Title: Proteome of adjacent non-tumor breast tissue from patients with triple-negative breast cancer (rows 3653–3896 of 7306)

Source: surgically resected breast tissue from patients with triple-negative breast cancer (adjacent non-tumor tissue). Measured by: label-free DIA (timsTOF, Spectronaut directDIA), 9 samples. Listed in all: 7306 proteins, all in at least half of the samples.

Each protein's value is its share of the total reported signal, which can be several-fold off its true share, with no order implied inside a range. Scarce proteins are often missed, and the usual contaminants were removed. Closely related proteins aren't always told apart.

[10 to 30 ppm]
- IGL c839_light_IGKV1-27_IGKJ3 (A0A5C2FVC0)
- IGL c2681_light_IGLV1-44_IGLJ3 (A0A5C2G0C6)
- IGH c199_heavy__IGHV1-24_IGHD3-10_IGHJ5 (A0A5C2G5D3)
- IGH + IGL c305_light_IGKV2-28_IGKJ1 (A0A5C2GB45)
- IGH + IGL c552_light_IGLV1-51_IGLJ3 (A0A5C2GBH3)
- IGH + IGL c558_light_IGKV1-12_IGKJ4 (A0A5C2GCY9)
- IGH c301_heavy__IGHV4-39_IGHD3-3_IGHJ3 (A0A5C2GE72)
- IG c804_light_IGKV1-9_IGKJ5 (A0A5C2GKV5)
- IG c97_light_IGKV4-1_IGKJ2 (A0A5C2GLE2)
- IG c356_heavy_IGHV4-59_IGHD4-17_IGHJ4 (A0A5C2GLX4)
- IG c24_light_IGKV2-24_IGKJ1 (A0A5C2GRB4)
- IG c1533_light_IGKV2-30_IGKJ1 (A0A5C2GX58)
- IG c1843_light_IGLV1-51_IGLJ3 (A0A5C2GY62)
- IGH c1624_heavy_IGHV1-46_IGHD3-10_IGHJ6 (A0A7S5C204)
- IGH c1195_heavy_IGHV3-33_IGHD3-10_IGHJ6 (A0A7S5C3T0)
- Alpha- and gamma-adaptin-binding protein p34 (AAGAB)
- Alpha-aminoadipic semialdehyde synthase, mitochondrial (AASS)
- Lysophosphatidylserine lipase ABHD12 (ABHD12)
- Arf-GAP with coiled-coil, ANK repeat and PH domain-containing protein 2 (ACAP2)
- Long-chain-fatty-acid--CoA ligase 4 (ACSL4)
- Actin-related protein 5 (ACTR5)
- ADAMTS-like protein 4 (ADAMTSL4)
- Adenylate cyclase type 5 (ADCY5)
- Hydroxyacid-oxoacid transhydrogenase, mitochondrial (ADHFE1)
- 2-aminoethanethiol dioxygenase (ADO)
- Adenylosuccinate synthetase isozyme 1 (ADSS1)
- Arf-GAP domain and FG repeat-containing protein 1 (AGFG1)
- RAC-alpha serine/threonine-protein kinase (AKT1)
- Serine/threonine-protein phosphatase 6 regulatory ankyrin repeat subunit A (ANKRD28)
- AP complex subunit sigma (AP1S2)
- AP-3 complex subunit mu-2 (AP3M2)
- AP-3 complex subunit sigma-1 (AP3S1)
- Amyloid beta A4 precursor protein-binding family B member 1-interacting protein (APBB1IP)
- Armadillo repeat-containing X-linked protein 1 (ARMCX1)
- Activating signal cointegrator 1 complex subunit 2 (ASCC2)
- Arginyl-tRNA--protein transferase 1 (ATE1)
- Atlastin-2 (ATL2)
- ATP synthase complex subunit 8 (ATP8)
- Ataxin-2-like protein (ATXN2L)
- Malic enzyme (B2R995)
- 4'-phosphopantetheine phosphatase (B4DHW9)
- cDNA FLJ52116, highly similar to Rho-related GTP-binding protein RhoB (B4DMJ8)
- Chitinase domain-containing protein 1 (B4DN31)
- Bcl-2 homologous antagonist/killer (BAK1)
- Biogenesis of lysosome-related organelles complex 1 subunit 2 (BLOC1S2)
- Bromodomain-containing protein 4 (BRD4)
- Calpain-7 (CAPN7)
- Histone-arginine methyltransferase CARM1 (CARM1)
- Core-binding factor subunit beta (CBFB)
- Coiled-coil domain-containing protein 93 (CCDC93)
- CCN family member 5 (CCN5)
- Cell division cycle protein 23 homolog (CDC23)
- Serine/threonine-protein kinase MRCK alpha (CDC42BPA)
- Serine/threonine-protein kinase MRCK beta (CDC42BPB)
- Cyclin-dependent kinase 2 (CDK2)
- Phosphatidate cytidylyltransferase 2 (CDS2)
- Charged multivesicular body protein 6 (CHMP6)
- CDGSH iron-sulfur domain-containing protein 1 (CISD1)
- Chloride intracellular channel protein 5 (CLIC5)
- Calmin (CLMN)
- Conserved oligomeric Golgi complex subunit 5 (COG5)
- Coatomer subunit zeta-2 (COPZ2)
- Carboxypeptidase D (CPD)
- CREB-binding protein (CREBBP)
- Casein kinase II subunit beta (CSNK2B)
- Stromal cell-derived factor 1 (CXCL12)
- Cytochrome P450 1B1 (CYP1B1)
- Small ribosomal subunit protein mS29 (DAP3)
- DCN1-like protein 1 (DCUN1D1)
- Probable ATP-dependent RNA helicase DDX46 (DDX46)
- Derlin-1 (DERL1)
- DNA fragmentation factor subunit alpha (DFFA)
- DIS3-like exonuclease 2 (DIS3L2)
- Dolichol-phosphate mannosyltransferase subunit 3 (DPM3)
- D-aminoacyl-tRNA deacylase 1 (DTD1)
- ABC-type antigen peptide transporter (E7ENX8)
- cDNA FLJ61544, highly similar to Nuclear autoantigen Sp-100 (E9PHV6)
- Endothelin-converting enzyme 1 (ECE1)
- Eukaryotic translation initiation factor 2A (EIF2A)
- Translation initiation factor eIF2B subunit epsilon (EIF2B5)
- Elastin (ELN)
- ER membrane protein complex subunit 2 (EMC2)
- ER membrane protein complex subunit 3 (EMC3)
- Ribosomal RNA small subunit methyltransferase NEP1 (EMG1)
- Transcription and mRNA export factor ENY2 (ENY2)
- Ephrin type-B receptor 4 (EPHB4)
- Epidermal growth factor receptor kinase substrate 8-like protein 2 (EPS8L2)
- Exosome complex component 10 (EXOSC10)
- F-box/LRR-repeat protein 8 (FBXL8)
- F-BAR domain only protein 2 (FCHO2)
- Adrenodoxin, mitochondrial (FDX1)
- Acyl-coenzyme A diphosphatase FITM2 (FITM2)
- peptidylprolyl isomerase (FKBP15)
- Plasma alpha-L-fucosidase (FUCA2)
- Polypeptide N-acetylgalactosaminyltransferase 5 (GALNT5)
- Glutaminase kidney isoform, mitochondrial (GLS)
- GMP synthase [glutamine-hydrolyzing] (GMPS)
- Guanine nucleotide-binding protein-like 1 (GNL1)
- Golgin subfamily A member 1 (GOLGA1)
- Golgin subfamily B member 1 (GOLGB1)
- Golgi membrane protein 1 (GOLM1)
- Protein GOLM2 (GOLM2)
- Platelet glycoprotein Ib alpha chain (GP1BA)
- GTP-binding protein 4 (GTPBP4)
- Hemoglobin subunit theta-1 (HBQ1)
- Histone deacetylase 8 (HDAC8)
- IGHV5-51 protein (IGHV5-51)
- Immunoglobulin superfamily member 8 (IGSF8)
- Interferon regulatory factor 6 (IRF6)
- Protein jagunal homolog 1 (JAGN1)
- Kelch repeat and BTB domain-containing protein 11 (KBTBD11)
- Kinesin light chain 4 (KLC4)
- La-related protein 7 (LARP7)
- Lipid droplet-associated hydrolase (LDAH)
- LETM1 domain-containing protein 1 (LETMD1)
- DNA ligase 3 (LIG3)
- LIM domain-containing protein 1 (LIMD1)
- VIP36-like protein (LMAN2L)
- Protein-lysine 6-oxidase (LOX)
- Lysophosphatidylcholine acyltransferase 1 (LPCAT1)
- Leucine-rich repeat-containing protein 40 (LRRC40)
- Latent-transforming growth factor beta-binding protein 2 (LTBP2)
- Cation-dependent mannose-6-phosphate receptor (M6PR)
- ADP-ribose glycohydrolase MACROD1 (MACROD1)
- Dual specificity mitogen-activated protein kinase kinase 6 (MAP2K6)
- Microtubule-associated protein tau (MAPT)
- Mannan-binding lectin serine protease 2 (MASP2)
- Mitochondrial antiviral-signaling protein (MAVS)
- Methylmalonyl-CoA epimerase, mitochondrial (MCEE)
- Midkine (MDK)
- MOB kinase activator 2 (MOB2)
- Large ribosomal subunit protein uL11m (MRPL11)
- Large ribosomal subunit protein uL18m (MRPL18)
- Large ribosomal subunit protein bL19m (MRPL19)
- Large ribosomal subunit protein mL38 (MRPL38)
- Large ribosomal subunit protein mL62 (MRPL58)
- Mitochondrial fission regulator 1-like (MTFR1L)
- N-alpha-acetyltransferase 15, NatA auxiliary subunit (NAA15)
- N-alpha-acetyltransferase 50 (NAA50)
- NBAS subunit of NRZ tethering complex (NBAS)
- Neutrophil cytosol factor 4 (NCF4)
- Cytoplasmic protein NCK2 (NCK2)
- NADH dehydrogenase [ubiquinone] iron-sulfur protein 4, mitochondrial (NDUFS4)
- Peptide-N(4)-(N-acetyl-beta-glucosaminyl)asparagine amidase (NGLY1)
- Nucleolar MIF4G domain-containing protein 1 (NOM1)
- N-acetylneuraminate lyase (NPL)
- Nuclear receptor 2C2-associated protein (NR2C2AP)
- 7-methylguanosine phosphate-specific 5'-nucleotidase (NT5C3B)
- Iron-sulfur cluster transfer protein NUBPL (NUBPL)
- Nuclear pore complex protein Nup50 (NUP50)
- Nucleoporin p54 (NUP54)
- Nucleoporin p58/p45 (NUP58)
- Oxidoreductase NAD-binding domain-containing protein 1 (OXNAD1)
- Phosphofurin acidic cluster sorting protein 1 (PACS1)
- Prenylcysteine oxidase 1-like (PCYOX1L)
- cGMP-dependent 3',5'-cyclic phosphodiesterase (PDE2A)
- [Pyruvate dehydrogenase (acetyl-transferring)] kinase isozyme 1, mitochondrial (PDK1)
- [Pyruvate dehydrogenase (acetyl-transferring)] kinase isozyme 3, mitochondrial (PDK3)
- Peroxisomal membrane protein PEX14 (PEX14)
- Serine/threonine-protein phosphatase PGAM5, mitochondrial (PGAM5)
- GPI-anchor transamidase component PIGU (PIGU)
- 1-phosphatidylinositol 4,5-bisphosphate phosphodiesterase gamma-2 (PLCG2)
- Myelin proteolipid protein (PLP1)
- Patatin-like phospholipase domain-containing protein 2 (PNPLA2)
- DNA-directed RNA polymerase II subunit RPB4 (POLR2D)
- Peptidyl-prolyl cis-trans isomerase D (PPID)
- Peptidyl-prolyl cis-trans isomerase F, mitochondrial (PPIF)
- Serine/threonine-protein phosphatase (PPP1CC)
- Protein phosphatase 1 regulatory subunit (PPP1R12B)
- Serine/threonine-protein phosphatase 2A 56 kDa regulatory subunit (PPP2R5C)
- 5'-AMP-activated protein kinase subunit beta-1 (PRKAB1)
- Vitamin K-dependent protein Z (PROZ)
- Pre-mRNA-processing factor 40 homolog A (PRPF40A)
- Pre-mRNA-processing factor 6 (PRPF6)
- Proteasome activator complex subunit 3 (PSME3)
- Phosphatidylserine synthase 1 (PTDSS1)
- Prostaglandin E synthase 2 (PTGES2)
- Pyrroline-5-carboxylate reductase 3 (PYCR3)
- Pyridine nucleotide-disulfide oxidoreductase domain-containing protein 2 (PYROXD2)
- cDNA FLJ31479 fis, clone NT2NE2001634, moderately similar to NADH-UBIQUINONE OXIDOREDUCTASE 9 KD SUBUNIT (Q96DP0)
- Nicotinate-nucleotide pyrophosphorylase [carboxylating] (QPRT)
- Rab5 GDP/GTP exchange factor (RABGEF1)
- Ran-binding protein 3 (RANBP3)
- Ras GTPase-activating protein 1 (RASA1)
- RNA-binding protein 25 (RBM25)
- Protein RER1 (RER1)
- Telomere-associated protein RIF1 (RIF1)
- RILP-like protein 1 (RILPL1)
- Receptor-interacting serine/threonine-protein kinase 1 (RIPK1)
- Ribonuclease 4 (RNASE4)
- E3 ubiquitin-protein ligase RNF170 (RNF170)
- mRNA cap guanine-N(7) methyltransferase (RNMT)
- Small ribosomal subunit protein eS17 (RPS17)
- Ribonucleoside-diphosphate reductase subunit M2 (RRM2)
- RRP12-like protein (RRP12)
- Serine--tRNA ligase, mitochondrial (SARS2)
- Secretory carrier-associated membrane protein 2 (SCAMP2)
- Protein transport protein Sec24A (SEC24A)
- Serine incorporator 1 (SERINC1)
- Sphingosine-1-phosphate lyase 1 (SGPL1)
- Solute carrier family 25 member 25 (SLC25A25)
- Long-chain fatty acid transport protein 4 (SLC27A4)
- Solute carrier family 2, facilitated glucose transporter member 4 (SLC2A4)
- Zinc transporter 7 (SLC30A7)
- Equilibrative nucleobase transporter 1 (SLC43A3)
- Vacuolar-sorting protein SNF8 (SNF8)
- Spermatogenesis-associated protein 20 (SPATA20)
- Serine racemase (SRR)
- Striatin-3 (STRN3)
- Sulfotransferase 1A3 (SULT1A3/SULT1A4)
- Surfeit locus protein 1 (SURF1)
- Serine/threonine-protein kinase TAO3 (TAOK3)
- Deoxyribonuclease TATDN1 (TATDN1)
- TBC1 domain family member 2B (TBC1D2B)
- Transducin beta-like protein 2 (TBL2)
- Thrombospondin-3 (THBS3)
- THO complex subunit 6 (THOC6)
- THUMP domain-containing protein 1 (THUMPD1)
- Mitochondrial import inner membrane translocase subunit Tim8 B (TIMM8B)
- Tight junction protein 2 (TJP2)
- Trimethyllysine dioxygenase, mitochondrial (TMLHE)
- TP53-binding protein 1 (TP53BP1)
- E3 ubiquitin-protein ligase TRIM47 (TRIM47)
- E3 ubiquitin-protein ligase (TRIP12)
- Elongation factor Ts, mitochondrial (TSFM)
- Tetraspanin-9 (TSPAN9)
- TUSC5 protein (TUSC5)
- Thioredoxin-like protein 4A (TXNL4A)
- UDP-N-acetylhexosamine pyrophosphorylase (UAP1)
- Ubiquitin carboxyl-terminal hydrolase 19 (USP19)
- Vesicle-associated membrane protein 7 (VAMP7)
- Vesicle-associated membrane protein 8 (VAMP8)
- Vam6/Vps39-like protein (VPS39)
- Vacuolar protein sorting-associated protein 53 homolog (VPS53)
- Vesicle transport through interaction with t-SNAREs homolog 1B (VTI1B)
- von Willebrand factor A domain-containing protein 8 (VWA8)
- Actin nucleation-promoting factor WASL (WASL)
- WD repeat-containing protein 11 (WDR11)
- WD repeat-containing protein 13 (WDR13)
- WD repeat-containing protein 82 (WDR82)
- Exportin-7 (XPO7)
- Zinc fingers and homeoboxes protein 1 (ZHX1)
- Zinc finger protein ZPR1 (ZPR1)
- Zinc finger Ran-binding domain-containing protein 2 (ZRANB2)